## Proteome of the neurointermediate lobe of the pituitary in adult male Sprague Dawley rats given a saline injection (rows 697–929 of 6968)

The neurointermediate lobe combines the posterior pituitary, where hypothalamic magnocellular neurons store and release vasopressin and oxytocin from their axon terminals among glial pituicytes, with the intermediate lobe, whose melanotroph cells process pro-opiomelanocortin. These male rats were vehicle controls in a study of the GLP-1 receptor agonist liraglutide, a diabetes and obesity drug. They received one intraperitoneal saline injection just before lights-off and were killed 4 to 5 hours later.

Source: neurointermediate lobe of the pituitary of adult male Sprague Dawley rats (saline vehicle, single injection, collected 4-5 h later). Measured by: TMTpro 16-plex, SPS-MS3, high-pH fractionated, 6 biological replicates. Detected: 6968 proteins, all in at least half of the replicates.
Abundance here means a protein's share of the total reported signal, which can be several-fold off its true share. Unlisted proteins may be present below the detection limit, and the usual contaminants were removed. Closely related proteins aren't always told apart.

| rank | gene | accession | abundance (%) |
| --- | --- | --- | --- |
| 697 | Rps6ka3 | D3Z8E0 | 0.032 |
| 698 | Afg3l2 | F1LN92 | 0.032 |
| 699 | Stxbp5 | Q9WU70 | 0.032 |
| 700 | Hsd17b10 | O70351 | 0.032 |
| 701 | Mybbp1a | O35821 | 0.032 |
| 702 | Cttn | D3ZGE6 | 0.032 |
| 703 | Npm1 | P13084 | 0.032 |
| 704 | Ipo7 | D4AE96 | 0.032 |
| 705 | Acot7 | A0A8I6ACH7 | 0.032 |
| 706 | Rab1A | Q6NYB7 | 0.032 |
| 707 | Spock2 | A0A8I5ZQG2 | 0.032 |
| 708 | Hdgf | F1LPC7 | 0.032 |
| 709 | Sec23b | D3ZCT7 | 0.032 |
| 710 | Cadps2 | A0A8I6ASE4 | 0.031 |
| 711 | Mink1 | F1LN69 | 0.031 |
| 712 | Srp72 | A0A8I5ZUX3 | 0.031 |
| 713 | Bin1 | O08839 | 0.031 |
| 714 | Phyhipl | Q6AYN4 | 0.031 |
| 715 | Cdc37 | A0A8I5Y0C0 | 0.031 |
| 716 | Pacsin1 | Q9Z0W5 | 0.031 |
| 717 | Fermt2 | A0A8I6G699 | 0.031 |
| 718 | Caskin1 | A0A8J8XK13 | 0.031 |
| 719 | Gprasp1 | M0R9R0 | 0.031 |
| 720 | Skiv2l | A0A0G2QC02 | 0.031 |
| 721 | LOC100911422 | A0A0G2K0V8 | 0.031 |
| 722 | Cdc42 | Q8CFN2 | 0.031 |
| 723 | Cul1 | F7FMJ3 | 0.031 |
| 724 | Alg2 | G3V6U3 | 0.031 |
| 725 | LOC314140 | A0A0G2JSV3 | 0.031 |
| 726 | AABR07066818.1 | A0A0U1RVI9 | 0.031 |
| 727 | Cs | A0A8I6GLW2 | 0.031 |
| 728 | Farsb | Q68FT7 | 0.031 |
| 729 | Acot9 | F7ETS0 | 0.031 |
| 730 | Nefm | P12839 | 0.031 |
| 731 | Eif3l | A0A8I5ZLD0 | 0.031 |
| 732 | Tagln3 | P37805 | 0.031 |
| 733 | Sacm1l | Q9ES21 | 0.031 |
| 734 | Ap3b1 | D3ZIF5 | 0.031 |
| 735 | LOC120097335 | A0A8I5ZU29 | 0.031 |
| 736 | Ppp5c | A0A8I5ZM93 | 0.031 |
| 737 | Rbmxrtl | P84586 | 0.031 |
| 738 | Myef2 | A0A0G2K402 | 0.031 |
| 739 | Ptpa | F7FF51 | 0.031 |
| 740 | Psma4 | P21670 | 0.031 |
| 741 | Pcmt1 | P22062 | 0.031 |
| 742 | Oxct1 | A0A8I6A9X8 | 0.031 |
| 743 | Lcp1 | A0A8I6G984 | 0.031 |
| 744 | C9 | Q62930 | 0.031 |
| 745 | Nomo1 | D3ZSA9 | 0.031 |
| 746 | Ahi1 | Q6DTM3 | 0.031 |
| 747 | Hp | P06866 | 0.031 |
| 748 | H1-5 | D3ZBN0 | 0.031 |
| 749 | Mecp2 | A0A0G2JWK2 | 0.03 |
| 750 | Rab7a | P09527 | 0.03 |
| 751 | Swap70 | D3ZRE7 | 0.03 |
| 752 | Camk1 | Q63450 | 0.03 |
| 753 | Pdlim5 | Q62920 | 0.03 |
| 754 | Thrap3 | A0A8I5ZUG9 | 0.03 |
| 755 | Gspt1 | Q6AYD5 | 0.03 |
| 756 | Lmnb2 | D3ZLC1 | 0.03 |
| 757 | Septin3 | A0A8I6A6E2 | 0.03 |
| 758 | Flnc | D3ZHA0 | 0.03 |
| 759 | Rad23b | A0A8I6AUT2 | 0.03 |
| 760 | Hip1r | F1LML7 | 0.03 |
| 761 | Sec16a | A0A8I5ZTA3 | 0.03 |
| 762 | Strap | Q5XIG8 | 0.03 |
| 763 | Myl6 | B2GV99 | 0.03 |
| 764 | Lap3 | Q68FS4 | 0.03 |
| 765 | Asph | A0A096MKE0 | 0.03 |
| 766 | Rnh1 | P29315 | 0.03 |
| 767 | Prelp | Q9EQP5 | 0.03 |
| 768 | Stmn1 | P13668 | 0.03 |
| 769 | Arhgdia | Q5XI73 | 0.03 |
| 770 | Srcin1 | A0A8I6AKG9 | 0.03 |
| 771 | H3-3b | P84245 | 0.03 |
| 772 | Gmps | Q4V7C6 | 0.03 |
| 773 | Mlec | Q5FVQ4 | 0.03 |
| 774 | Cops2 | P61203 | 0.03 |
| 775 | Cops4 | Q68FS2 | 0.03 |
| 776 | Gpx1 | P04041 | 0.03 |
| 777 | Csrp1 | P47875 | 0.03 |
| 778 | Pacs1 | O88588 | 0.03 |
| 779 | Rap1b | Q62636 | 0.03 |
| 780 | Gsta4 | A0A8I6A0I6 | 0.029 |
| 781 | Pdyn | F1M7S3 | 0.029 |
| 782 | Tpm3 | Q63610 | 0.029 |
| 783 | Sod2 | P07895 | 0.029 |
| 784 | Add1 | D3ZZ99 | 0.029 |
| 785 | Eif3b | Q4G061 | 0.029 |
| 786 | Dld | A0A8I6GBX4 | 0.029 |
| 787 | Macroh2a1 | Q02874 | 0.029 |
| 788 | Itgb1 | A0A8I6GKJ1 | 0.029 |
| 789 | Sv2a | Q02563 | 0.029 |
| 790 | Psat1 | A0A0G2K931 | 0.029 |
| 791 | Vps4a | Q793F9 | 0.029 |
| 792 | Sept5 | D3ZDH8 | 0.029 |
| 793 | Otub1 | B2RYG6 | 0.029 |
| 794 | Atxn10 | A0A8I5ZUU4 | 0.029 |
| 795 | Ubap2l | A0A8I5ZUK2 | 0.029 |
| 796 | Prxl2a | Q6AXX6 | 0.029 |
| 797 | Nfasc | P97685 | 0.029 |
| 798 | Txlna | B2GV14 | 0.029 |
| 799 | Dysf | A0A0G2K7B6 | 0.029 |
| 800 | Ruvbl2 | G3V8T5 | 0.029 |
| 801 | Fstl4 | A0A8I5ZYD0 | 0.029 |
| 802 | Relch | D3ZJ01 | 0.029 |
| 803 | Srrm2 | A0A8I6A0A2 | 0.029 |
| 804 | Ptprs | A0A8I6AF78 | 0.029 |
| 805 | Ogt | A0A0G2K3V4 | 0.029 |
| 806 | Ezr | P31977 | 0.029 |
| 807 | Clic4 | G3V8C4 | 0.029 |
| 808 | Pdha1 | A0A8I6GKV6 | 0.029 |
| 809 | Erlin2 | B5DEH2 | 0.029 |
| 810 | Bpnt1 | A0A0G2K0V3 | 0.029 |
| 811 | Spag9 | E9PSJ4 | 0.029 |
| 812 | Tgm2 | A0A8I6GAT6 | 0.029 |
| 813 | Cpne7 | H1UBN0 | 0.029 |
| 814 | Hnrnpab | A0A8J8XXQ6 | 0.029 |
| 815 | Hprt1 | P27605 | 0.029 |
| 816 | Vps33b | Q63616 | 0.029 |
| 817 | Ganab | A0A8I6GFL3 | 0.029 |
| 818 | Serbp1 | Q6AXS5 | 0.029 |
| 819 | Hnrnpul1 | D4A962 | 0.029 |
| 820 | Ctsf | Q499S6 | 0.028 |
| 821 | Xrcc6 | F7EV16 | 0.028 |
| 822 | Itsn1 | Q9WVE9 | 0.028 |
| 823 | Col6a1 | D3ZUL3 | 0.028 |
| 824 | Nit2 | A0A8I5ZM02 | 0.028 |
| 825 | C5 | A0A8I5ZDN9 | 0.028 |
| 826 | Grik3 | A0A8I6GHG4 | 0.028 |
| 827 | Naa15 | A0A8I6A145 | 0.028 |
| 828 | Eif5b | B2GUV7 | 0.028 |
| 829 | Rdx | Q5PQK5 | 0.028 |
| 830 | Lamb2 | P15800 | 0.028 |
| 831 | Rpl18a | P62718 | 0.028 |
| 832 | Pycr3 | A0A8I5Y6S6 | 0.028 |
| 833 | Adh4 | Q7TQ90 | 0.028 |
| 834 | Fkbp3 | A0A8I6AGJ8 | 0.028 |
| 835 | Pgm3 | B2RYN0 | 0.028 |
| 836 | Vapa | Q9Z270 | 0.028 |
| 837 | Arhgap1 | A0A0G2JYR5 | 0.028 |
| 838 | Hnrnpa2b1 | F1LNF1 | 0.028 |
| 839 | Pa2g4 | Q6AYD3 | 0.028 |
| 840 | Capzb | A0A8I6A3B7 | 0.028 |
| 841 | Thbs1 | A0A0G2JV24 | 0.028 |
| 842 | Gh1 | P01244 | 0.028 |
| 843 | Esyt2 | A0A8I6A660 | 0.028 |
| 844 | Cnp | P13233 | 0.028 |
| 845 | Cpd | F1LPC6 | 0.028 |
| 846 | Prmt1 | A0A8I6GM37 | 0.028 |
| 847 | Sytl4 | Q8VHQ7 | 0.028 |
| 848 | Septin9 | A0A8I5ZNH9 | 0.028 |
| 849 | Ndufa9 | A0A8I6A3W0 | 0.028 |
| 850 | Mtor | P42346 | 0.028 |
| 851 | Chia | A0A0G2K676 | 0.028 |
| 852 | Gcc2 | D3ZZL9 | 0.028 |
| 853 | Echs1 | P14604 | 0.028 |
| 854 | Minpp1 | G3V7H2 | 0.028 |
| 855 | Flii | F7F0E5 | 0.028 |
| 856 | Vsnl1 | P62762 | 0.028 |
| 857 | Ppp2r5d | A0A8I6A6K6 | 0.028 |
| 858 | Vwa5a | A0A0H2UH90 | 0.028 |
| 859 | Plvap | Q9WV78 | 0.028 |
| 860 | Eif3c | B5DFC8 | 0.028 |
| 861 | Psmc4 | Q63570 | 0.028 |
| 862 | Sccpdh | Q6AY30 | 0.027 |
| 863 | Rabep1 | O35550 | 0.027 |
| 864 | P08932 | P08932 | 0.027 |
| 865 | Tom1l2 | A0A8I6A1X4 | 0.027 |
| 866 | Nhlrc2 | A0A8I6APX7 | 0.027 |
| 867 | Me2 | D3ZJH9 | 0.027 |
| 868 | Ipo4 | D4A2D7 | 0.027 |
| 869 | Fkbp15 | A0A8I5ZXY2 | 0.027 |
| 870 | RGD1564606 | F1LT35 | 0.027 |
| 871 | Thop1 | P24155 | 0.027 |
| 872 | Asl | A0A8I6AB44 | 0.027 |
| 873 | Sh3glb2 | A0A8I6GHN4 | 0.027 |
| 874 | G6pdx | P05370 | 0.027 |
| 875 | Plxna4 | D3ZES7 | 0.027 |
| 876 | Sh3bgrl | A0A8I6GHH3 | 0.027 |
| 877 | Hpcal1 | P62749 | 0.027 |
| 878 | Pgm2 | F7FLB2 | 0.027 |
| 879 | Lima1 | A0A8I6AM55 | 0.027 |
| 880 | Cluh | A0A0U1RRV5 | 0.027 |
| 881 | Trip12 | F1LP64 | 0.027 |
| 882 | Ank1 | A0A8I5ZJ94 | 0.027 |
| 883 | Ap2s1 | A0A8I6AKF9 | 0.027 |
| 884 | Plpbp | D3ZCA0 | 0.027 |
| 885 | Pccb | Q68FZ8 | 0.027 |
| 886 | Cavin1 | P85125 | 0.027 |
| 887 | Acad9 | B1WC61 | 0.027 |
| 888 | Ptk7 | A0A8I6AKN3 | 0.027 |
| 889 | Fam114a2 | A0A8I6APK7 | 0.027 |
| 890 | Sec24d | G3V9S9 | 0.027 |
| 891 | Prpf19 | Q9JMJ4 | 0.027 |
| 892 | Ube3a | A0A8I5ZM14 | 0.027 |
| 893 | Sdf4 | A0A8I6GL63 | 0.027 |
| 894 | Crym | A0A8I5Y7D3 | 0.027 |
| 895 | Napb | F8WFM2 | 0.027 |
| 896 | Uqcrc2 | A0A8I6A888 | 0.027 |
| 897 | Pck2 | F1LQJ7 | 0.027 |
| 898 | Tmed10 | Q63584 | 0.027 |
| 899 | Blvrb | B5DF65 | 0.027 |
| 900 | Lum | P51886 | 0.027 |
| 901 | Sgip1 | P0DJJ3 | 0.027 |
| 902 | Paics | A0A8I6A960 | 0.027 |
| 903 | Psma7 | A0A8I6ASC7 | 0.027 |
| 904 | P56571 | P56571 | 0.026 |
| 905 | Thumpd1 | Q5M943 | 0.026 |
| 906 | Ctsb | Q6IN22 | 0.026 |
| 907 | Fabp5 | P55053 | 0.026 |
| 908 | Oat | P04182 | 0.026 |
| 909 | Sec24c | A0A0G2JZF0 | 0.026 |
| 910 | Cul2 | A0A8I6G8I6 | 0.026 |
| 911 | Nek9 | A0A8I6AQL7 | 0.026 |
| 912 | Ddost | Q641Y0 | 0.026 |
| 913 | Gars1 | Q5I0G4 | 0.026 |
| 914 | Hnrnpdl | A0A8I6G5P1 | 0.026 |
| 915 | Crat | A0A0H2UI21 | 0.026 |
| 916 | Vdac2 | P81155 | 0.026 |
| 917 | Actr10 | A0A8I6GBD2 | 0.026 |
| 918 | Ptpn23 | F1M951 | 0.026 |
| 919 | Kars1 | A0A8I5ZPX4 | 0.026 |
| 920 | RGD1311744 | A0A8I5Y0W2 | 0.026 |
| 921 | Cat | P04762 | 0.026 |
| 922 | Exoc7 | A0A8I5ZMD7 | 0.026 |
| 923 | Supt5h | A0A8I5ZR84 | 0.026 |
| 924 | Tardbp | A0A8I6GLU8 | 0.026 |
| 925 | Ppp1r12a | Q10728 | 0.026 |
| 926 | Hook3 | A0A8I5ZWS4 | 0.026 |
| 927 | Stam | B5DF55 | 0.026 |
| 928 | Dag1 | F1M8K0 | 0.026 |
| 929 | Lgi1 | A0A8I6AT54 | 0.026 |